## EVI1 immunoprecipitation versus IgG control from nuclear lysates of human MUTZ3 AML cells expressing a 4x PLDLS competitor

In MUTZ3 acute myeloid leukemia cells, EVI1 is highly expressed from a rearranged MECOM locus and recruits the corepressors CTBP1 and CTBP2 through a single PLDLS motif. Here the cells expressed a doxycycline-inducible construct of four PLDLS repeats, each with flanking EVI1 sequence, which is designed to occupy CTBP and displace EVI1 from it. EVI1 was pulled down from nuclear lysates and compared with an IgG control pull-down from the same cells.

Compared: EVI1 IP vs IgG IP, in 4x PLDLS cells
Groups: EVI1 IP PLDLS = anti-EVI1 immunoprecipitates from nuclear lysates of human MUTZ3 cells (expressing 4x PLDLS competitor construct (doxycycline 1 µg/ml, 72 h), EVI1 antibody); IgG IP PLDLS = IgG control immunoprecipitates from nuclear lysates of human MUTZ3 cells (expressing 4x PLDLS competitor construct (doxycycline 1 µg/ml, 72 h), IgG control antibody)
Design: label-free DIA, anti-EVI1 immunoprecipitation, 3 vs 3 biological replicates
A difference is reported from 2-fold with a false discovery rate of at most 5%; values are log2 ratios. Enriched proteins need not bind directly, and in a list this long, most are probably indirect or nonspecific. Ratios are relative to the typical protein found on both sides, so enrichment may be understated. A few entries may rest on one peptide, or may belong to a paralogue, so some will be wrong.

Of 487 proteins compared, 227 were enriched.

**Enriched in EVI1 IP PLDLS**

| gene name | protein name | log2 fold change | same direction in |
| --- | --- | --- | --- |
| RNPS1 | RNA-binding protein with serine-rich domain 1 | +5.2 | 3/3 |
| NOP56 | Nucleolar protein 56 | +4.3 | 3/3 |
| DKC1 | H/ACA ribonucleoprotein complex subunit DKC1 | +4.1 | 3/3 |
| NOP58 | Nucleolar protein 58 | +4.1 | 3/3 |
| NOLC1 | Nucleolar and coiled-body phosphoprotein 1 | +4.1 | 3/3 |
| GAR1 | H/ACA ribonucleoprotein complex subunit 1 | +3.8 | 3/3 |
| DDX21 | Nucleolar RNA helicase 2 | +3.8 | 3/3 |
| RPL27 | Large ribosomal subunit protein eL27 | +3.5 | 3/3 |
| RPL13A | Large ribosomal subunit protein uL13 | +3.2 | 3/3 |
| HNRNPH1 | Heterogeneous nuclear ribonucleoprotein H | +3.2 | 3/3 |
| HNRNPC | Heterogeneous nuclear ribonucleoproteins C1/C2 | +3.0 | 3/3 |
| TOP1 | DNA topoisomerase 1 | +3.0 | 3/3 |
| RPL18 | Large ribosomal subunit protein eL18 | +2.9 | 3/3 |
| DDX17 | Probable ATP-dependent RNA helicase DDX17 | +2.8 | 3/3 |
| DDX3X | ATP-dependent RNA helicase DDX3X | +2.8 | 3/3 |
| ALYREF | THO complex subunit 4 | +2.7 | 3/3 |
| DDX5 | Probable ATP-dependent RNA helicase DDX5 | +2.7 | 3/3 |
| PNN | Pinin | +2.7 | 3/3 |
| H1-10 | Histone H1.10 | +2.7 | 3/3 |
| H2BC12/H2BC12L/H2BC5/… | Histone H2B type 1-K | +2.6 | 3/3 |
| ACIN1 | Isoform of Q9UKV3, Apoptotic chromatin condensation inducer in the nucleus | +2.6 | 3/3 |
| ILF3 | Interleukin enhancer-binding factor 3 | +2.6 | 3/3 |
| HNRNPM | Heterogeneous nuclear ribonucleoprotein M | +2.6 | 3/3 |
| BCLAF1 | Bcl-2-associated transcription factor 1 | +2.6 | 3/3 |
| KHDRBS1 | KH domain-containing, RNA-binding, signal transduction-associated protein 1 | +2.5 | 3/3 |
| H1-5 | Histone H1.5 | +2.5 | 3/3 |
| MATR3 | Isoform of P43243, Matrin-3 | +2.5 | 3/3 |
| RPL7 | Large ribosomal subunit protein uL30 | +2.5 | 3/3 |
| RPS25 | Small ribosomal subunit protein eS25 | +2.4 | 3/3 |
| H4C1 | Histone H4 | +2.4 | 3/3 |
| SRSF7 | Serine/arginine-rich splicing factor 7 | +2.3 | 3/3 |
| DHX15 | ATP-dependent RNA helicase DHX15 | +2.3 | 3/3 |
| H1-3 | Histone H1.3 | +2.3 | 3/3 |
| HNRNPR | Heterogeneous nuclear ribonucleoprotein R | +2.2 | 3/3 |
| NCL | Nucleolin | +2.2 | 3/3 |
| RPL7A | Large ribosomal subunit protein eL8 | +2.2 | 3/3 |
| HNRNPA0 | Heterogeneous nuclear ribonucleoprotein A0 | +2.2 | 3/3 |
| H2AC11/H2AC7/H2AC20/… | Histone H2A type 1 | +2.2 | 3/3 |
| SRRM2 | Serine/arginine repetitive matrix protein 2 | +2.2 | 3/3 |
| H1-2 | Histone H1.2 | +2.1 | 3/3 |
| HNRNPU | Heterogeneous nuclear ribonucleoprotein U | +2.1 | 3/3 |
| RFC1 | Replication factor C subunit 1 | +2.1 | 3/3 |
| DHX9 | ATP-dependent RNA helicase A | +2.0 | 3/3 |
| PCBP1 | Poly(rC)-binding protein 1 | +1.9 | 3/3 |
| RFC4 | Replication factor C subunit 4 | +1.9 | 3/3 |
| RBM14 | RNA-binding protein 14 | +1.9 | 3/3 |
| RBMX | RNA-binding motif protein, X chromosome | +1.9 | 3/3 |
| SYNCRIP | Heterogeneous nuclear ribonucleoprotein Q | +1.9 | 3/3 |
| SNRPF | Small nuclear ribonucleoprotein F | +1.9 | 3/3 |
| PRPF6 | Pre-mRNA-processing factor 6 | +1.8 | 3/3 |
| H3C1/H3-3A/H3-4/… | Histone H3.1 | +1.8 | 3/3 |
| RPS3A | Small ribosomal subunit protein eS1 | +1.7 | 3/3 |
| FBL | rRNA 2'-O-methyltransferase fibrillarin | +1.7 | 3/3 |
| THRAP3 | Thyroid hormone receptor-associated protein 3 | +1.7 | 3/3 |
| HSPA5 | Endoplasmic reticulum chaperone BiP | +1.6 | 3/3 |
| SRRM1 | Isoform of Q8IYB3, Serine/arginine repetitive matrix protein 1 | +1.6 | 3/3 |
| RPN1 | Dolichyl-diphosphooligosaccharide--protein glycosyltransferase subunit 1 | +1.6 | 3/3 |
| NPM1 | Nucleophosmin | +1.6 | 3/3 |
| DDX52 | Probable ATP-dependent RNA helicase DDX52 | +1.6 | 3/3 |
| SNRPD1 | Small nuclear ribonucleoprotein Sm D1 | +1.6 | 3/3 |
| RPS2 | Small ribosomal subunit protein uS5 | +1.5 | 3/3 |
| RPLP0 | Large ribosomal subunit protein uL10 | +1.5 | 3/3 |
| ILF2 | Interleukin enhancer-binding factor 2 | +1.5 | 3/3 |
| RBM15 | RNA-binding protein 15 | +1.4 | 3/3 |
| HNRNPL | Heterogeneous nuclear ribonucleoprotein L | +1.4 | 3/3 |
| SRSF3 | Serine/arginine-rich splicing factor 3 | +1.4 | 3/3 |
| PRKDC | DNA-dependent protein kinase catalytic subunit | +1.4 | 3/3 |
| RPL12 | Large ribosomal subunit protein uL11 | +1.4 | 3/3 |
| RPS20 | Small ribosomal subunit protein uS10 | +1.4 | 3/3 |
| SSRP1 | FACT complex subunit SSRP1 | +1.3 | 3/3 |
| MATK | Megakaryocyte-associated tyrosine-protein kinase | +1.3 | 3/3 |
| RPS16 | Small ribosomal subunit protein uS9 | +1.3 | 3/3 |
| MYBBP1A | Myb-binding protein 1A | +1.3 | 3/3 |
| RPS14 | Small ribosomal subunit protein uS11 | +1.3 | 3/3 |
| SNRPD3 | Small nuclear ribonucleoprotein Sm D3 | +1.2 | 3/3 |
| RALY | RNA-binding protein Raly | +1.2 | 3/3 |
| SLC25A3 | Solute carrier family 25 member 3 | +1.1 | 3/3 |
| TUBB4A | Tubulin beta-4A chain | +1.1 | 3/3 |
| SF3B3 | Splicing factor 3B subunit 3 | +1.0 | 3/3 |

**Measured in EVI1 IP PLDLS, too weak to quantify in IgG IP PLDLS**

| gene | protein name | replicates detected |
| --- | --- | --- |
| MECOM | Histone-lysine N-methyltransferase MECOM | 3/3 |
| MYBL2 | Myb-related protein B | 3/3 |
| PSIP1 | PC4 and SFRS1-interacting protein | 3/3 |
| RPL6 | Large ribosomal subunit protein eL6 | 3/3 |
| RPL3 | Large ribosomal subunit protein uL3 | 3/3 |
| DDX18 | ATP-dependent RNA helicase DDX18 | 3/3 |
| NOP10 | H/ACA ribonucleoprotein complex subunit 3 | 3/3 |
| SNU13 | NHP2-like protein 1 | 3/3 |
| ZNF292 | Zinc finger protein 292 | 3/3 |
| H2AC21 | Histone H2A type 2-B | 3/3 |
| RPL19 | Large ribosomal subunit protein eL19 | 3/3 |
| ELAC2 | Zinc phosphodiesterase ELAC protein 2 | 3/3 |
| DDX50 | ATP-dependent RNA helicase DDX50 | 3/3 |
| ISYNA1 | Inositol-3-phosphate synthase 1 | 3/3 |
| RPL15 | Large ribosomal subunit protein eL15 | 3/3 |
| RUNX1 | Runt-related transcription factor 1 | 3/3 |
| NDUFA5 | NADH dehydrogenase [ubiquinone] 1 alpha subcomplex subunit 5 | 3/3 |
| GTF2I | General transcription factor II-I | 3/3 |
| MAZ | Myc-associated zinc finger protein | 3/3 |
| NEK4 | Serine/threonine-protein kinase Nek4 | 3/3 |
| CALM1/CALM2/CALM3 | Calmodulin-1 | 3/3 |
| SRSF5 | Serine/arginine-rich splicing factor 5 | 3/3 |
| ARPC4 | Actin-related protein 2/3 complex subunit 4 | 3/3 |
| CBFB | Core-binding factor subunit beta | 3/3 |
| PRPF3 | U4/U6 small nuclear ribonucleoprotein Prp3 | 3/3 |
| ATAD3B | ATPase family AAA domain-containing protein 3B | 3/3 |
| KRR1 | KRR1 small subunit processome component homolog | 3/3 |
| SERPINH1 | Serpin H1 | 3/3 |
| SLBP | Histone RNA hairpin-binding protein | 3/3 |
| PPIL1 | Peptidyl-prolyl cis-trans isomerase-like 1 | 3/3 |
| ZNF608 | Zinc finger protein 608 | 3/3 |
| CANX | Calnexin | 3/3 |
| ZNF768 | Zinc finger protein 768 | 3/3 |
| MDH2 | Malate dehydrogenase, mitochondrial | 3/3 |
| RBM27 | RNA-binding protein 27 | 3/3 |
| PDCD11 | Protein RRP5 homolog | 3/3 |
| RPL30 | Large ribosomal subunit protein eL30 | 3/3 |
| ESYT2 | Extended synaptotagmin-2 | 3/3 |
| NOL9 | Polynucleotide 5'-hydroxyl-kinase NOL9 | 3/3 |
| PELP1 | Proline-, glutamic acid- and leucine-rich protein 1 | 3/3 |
| EIF4A3 | Eukaryotic initiation factor 4A-III | 3/3 |
| SENP3 | Sentrin-specific protease 3 | 3/3 |
| HMGA1 | High mobility group protein HMG-I/HMG-Y | 3/3 |
| EBNA1BP2 | Probable rRNA-processing protein EBP2 | 3/3 |
| MKI67 | Proliferation marker protein Ki-67 | 3/3 |
| USP39 | Ubiquitin carboxyl-terminal hydrolase 39 | 3/3 |
| EMD | Emerin | 3/3 |
| EIF6 | Eukaryotic translation initiation factor 6 | 3/3 |
| ARHGEF2 | Rho guanine nucleotide exchange factor 2 | 3/3 |
| HDAC2 | Histone deacetylase 2 | 3/3 |
| ARPC5 | Actin-related protein 2/3 complex subunit 5 | 3/3 |
| ZC3H18 | Zinc finger CCCH domain-containing protein 18 | 3/3 |
| SUPT16H | FACT complex subunit SPT16 | 3/3 |
| RPL35A | Large ribosomal subunit protein eL33 | 3/3 |
| KRI1 | Protein KRI1 homolog | 3/3 |
| DDX31 | ATP-dependent DNA helicase DDX31 | 3/3 |
| RFC5 | Replication factor C subunit 5 | 3/3 |
| IMMT | MICOS complex subunit MIC60 | 3/3 |
| TCF12 | Transcription factor 12 | 3/3 |
| RRP8 | Ribosomal RNA-processing protein 8 | 3/3 |
| CBFA2T3 | Protein CBFA2T3 | 3/3 |
| TBC1D24 | TBC1 domain family member 24 | 3/3 |
| TARDBP | TAR DNA-binding protein 43 | 3/3 |
| SRSF10 | Serine/arginine-rich splicing factor 10 | 3/3 |
| VEZF1 | Vascular endothelial zinc finger 1 | 3/3 |
| ARF6 | ADP-ribosylation factor 6 | 3/3 |
| SAP18 | Histone deacetylase complex subunit SAP18 | 3/3 |
| YLPM1 | YLP motif-containing protein 1 | 3/3 |
| RPLP2 | Large ribosomal subunit protein P2 | 3/3 |
| MDC1 | Mediator of DNA damage checkpoint protein 1 | 3/3 |
| ZZ0001 | PLDLS_inhibitor | 3/3 |
| POLR1G | DNA-directed RNA polymerase I subunit RPA34 | 3/3 |
| ZNF609 | Zinc finger protein 609 | 3/3 |
| RPL5 | Large ribosomal subunit protein uL18 | 3/3 |
| DDX10 | Probable ATP-dependent RNA helicase DDX10 | 3/3 |
| ORC1 | Origin recognition complex subunit 1 | 3/3 |
| CETN2 | Centrin-2 | 3/3 |
| KNOP1 | Lysine-rich nucleolar protein 1 | 3/3 |
| EWSR1 | RNA-binding protein EWS | 3/3 |
| PGAM5 | Serine/threonine-protein phosphatase PGAM5, mitochondrial | 3/3 |
| GANAB | Neutral alpha-glucosidase AB | 3/3 |
| ZNF629 | Zinc finger protein 629 | 3/3 |
| BUD13 | BUD13 homolog | 3/3 |
| PAK1IP1 | p21-activated protein kinase-interacting protein 1 | 3/3 |
| ZNF281 | Zinc finger protein 281 | 3/3 |
| LGALS1 | Galectin-1 | 3/3 |
| SLTM | SAFB-like transcription modulator | 3/3 |
| MSH6 | DNA mismatch repair protein Msh6 | 3/3 |
| RTCB | RNA-splicing ligase RtcB homolog | 3/3 |
| RBM7 | Isoform of Q9Y580, RNA binding motif protein 7, isoform CRA_c | 3/3 |
| PHF6 | PHD finger protein 6 | 3/3 |
| ZNF326 | DBIRD complex subunit ZNF326 | 3/3 |
| TEX10 | Testis-expressed protein 10 | 3/3 |
| SPOUT1 | 28S rRNA (uridine-N(3))-methyltransferase | 3/3 |
| AKAP8 | A-kinase anchor protein 8 | 3/3 |
| BRIX1 | Ribosome biogenesis protein BRX1 homolog | 3/3 |
| RRP15 | RRP15-like protein | 3/3 |
| CHD3 | Chromodomain-helicase-DNA-binding protein 3 | 3/3 |
| AKNA | Microtubule organization protein AKNA | 3/3 |
| ZFR | Zinc finger RNA-binding protein | 3/3 |
| COIL | Coilin | 3/3 |
| AHNAK | Neuroblast differentiation-associated protein AHNAK | 3/3 |
| CMAS | N-acylneuraminate cytidylyltransferase | 3/3 |
| LGALS9 | Galectin-9 | 3/3 |
| GCN1 | Stalled ribosome sensor GCN1 | 3/3 |
| GATAD1 | GATA zinc finger domain-containing protein 1 | 3/3 |
| DHX37 | Probable ATP-dependent RNA helicase DHX37 | 3/3 |
| TMA16 | Translation machinery-associated protein 16 | 3/3 |
| RBM28 | RNA-binding protein 28 | 3/3 |
| TAF9 | Transcription initiation factor TFIID subunit 9 | 3/3 |
| LAS1L | Ribosomal biogenesis protein LAS1L | 3/3 |
| RPS12 | Small ribosomal subunit protein eS12 | 3/3 |
| PPHLN1 | Periphilin-1 | 3/3 |
| CHCHD3 | MICOS complex subunit MIC19 | 3/3 |
| ATP5ME | ATP synthase F(0) complex subunit e, mitochondrial | 3/3 |
| ZCCHC8 | Zinc finger CCHC domain-containing protein 8 | 3/3 |
| PRKAR2A | cAMP-dependent protein kinase type II-alpha regulatory subunit | 3/3 |
| MAP7D1 | MAP7 domain-containing protein 1 | 3/3 |
| AKAP9 | A-kinase anchor protein 9 | 3/3 |
| AFDN | Afadin | 3/3 |
| WDR5 | WD repeat-containing protein 5 | 3/3 |
| EXOSC10 | Exosome complex component 10 | 3/3 |
| CEP170 | Centrosomal protein of 170 kDa | 3/3 |
| EHMT1 | Histone-lysine N-methyltransferase EHMT1 | 3/3 |
| XRN2 | 5'-3' exoribonuclease 2 | 3/3 |
| BCL11A | BCL11 transcription factor A | 3/3 |
| NIFK | MKI67 FHA domain-interacting nucleolar phosphoprotein | 3/3 |
| EMSY | BRCA2-interacting transcriptional repressor EMSY | 3/3 |
| RPS19 | Small ribosomal subunit protein eS19 | 3/3 |
| SUN2 | SUN domain-containing protein 2 | 3/3 |
| INTS2 | Isoform of Q9H0H0, Integrator complex subunit 2 | 3/3 |
| ZNF512 | Zinc finger protein 512 | 3/3 |
| NOL8 | Nucleolar protein 8 | 3/3 |
| HNRNPUL1 | Heterogeneous nuclear ribonucleoprotein U-like protein 1 | 3/3 |
| HNRNPH2 | Heterogeneous nuclear ribonucleoprotein H2 | 3/3 |
| AURKAIP1 | Small ribosomal subunit protein mS38 | 3/3 |
| RPS5 | Small ribosomal subunit protein uS7 | 3/3 |
| PBRM1 | Protein polybromo-1 | 3/3 |
| USP36 | Ubiquitin carboxyl-terminal hydrolase 36 | 3/3 |
| MRPL10 | Large ribosomal subunit protein uL10m | 3/3 |
| MTREX | Exosome RNA helicase MTR4 | 3/3 |
| GTPBP6 | Putative GTP-binding protein 6 | 3/3 |
| ISG15 | Ubiquitin-like protein ISG15 | 3/3 |
| CNTRL | Centriolin | 3/3 |
| CALR | Calreticulin | 3/3 |
| CTBP1 | C-terminal-binding protein 1 | 3/3 |
| MACROH2A1 | Core histone macro-H2A.1 | 3/3 |
| ZKSCAN8 | Zinc finger protein with KRAB and SCAN domains 8 | 3/3 |

MECOM, which encodes EVI1, was found only in the EVI1 pull-down. Small nucleolar ribonucleoprotein components stand out among the enriched proteins: NOP56 and NOP58 of the box C/D particle, and DKC1, GAR1 and NOP10 of the H/ACA particle. These, along with hnRNPs, ribosomal proteins and histones, are likely co-purified through RNA or chromatin rather than bound to EVI1 directly.